Nr2c2, Nuclear receptor subfamily 2, group C, member 2, Rattus norvegicus [G3V7F5]

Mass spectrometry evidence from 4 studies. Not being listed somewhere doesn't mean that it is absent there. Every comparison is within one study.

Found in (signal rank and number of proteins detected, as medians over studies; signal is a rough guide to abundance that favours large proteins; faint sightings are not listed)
- INS-1E cells — #3000 of 10000 (1 study)
- neurointermediate lobe of pituitary — #4800 of 7800 (1 study)
- primitive heart tube — #4800 of 7100 (1 study)

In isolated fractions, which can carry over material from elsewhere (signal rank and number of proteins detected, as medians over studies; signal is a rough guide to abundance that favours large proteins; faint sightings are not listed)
- INS-1E cells, nucleus — #1400 of 9300 (1 study)
- INS-1E cells, membranes — #1600 of 9300 (1 study)

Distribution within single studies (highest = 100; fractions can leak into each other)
- fractions of INS-1E cells: nucleus 100, membranes 55, whole 25, cytoplasm 7

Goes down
- bronchopulmonary dysplasia model with vehicle vs sham, in lungs of neonatal rats: quantified only in Sham (n=6)

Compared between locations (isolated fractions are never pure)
- cytoplasm vs total lysate, in Rattus norvegicus INS-1E cells: 4.2-fold lower (n=3)
- membrane fraction vs total lysate, in Rattus norvegicus INS-1E cells: 1.8-fold higher (n=3)
- nucleus vs total lysate, in Rattus norvegicus INS-1E cells: 3.7-fold higher (n=3)